**Trypanosoma brucei small myristoylated protein 1-2 (TB927.1.2260)**

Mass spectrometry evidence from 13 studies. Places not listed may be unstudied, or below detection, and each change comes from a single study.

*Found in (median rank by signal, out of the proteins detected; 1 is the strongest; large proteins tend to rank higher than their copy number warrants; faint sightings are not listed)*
• cultured cells: #350 of 3500 (7 studies, 140 to 1300)
• bloodstream-form parasites (Trypanosoma brucei brucei with Mus musculus): #720 of 5300 (1 study)
• bloodstream form: #1200 of 3900 (1 study)

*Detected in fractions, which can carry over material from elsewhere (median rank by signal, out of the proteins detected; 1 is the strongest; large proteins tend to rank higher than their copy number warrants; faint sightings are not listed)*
• procyclic form cells, glycosomes: #200 of 1100 (1 study)
• cultured cells, mitochondria-enriched fraction: #690 of 3000 (2 studies, 600 to 790)

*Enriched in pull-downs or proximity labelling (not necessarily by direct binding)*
• immunoprecipitates from bloodstream-form Trypanosoma brucei Lister 427 cells expressing FLAG-HA-HA-tagged TERT; anti-TERT pull-down vs IgG control: quantified only in anti-TERT IP (n=3)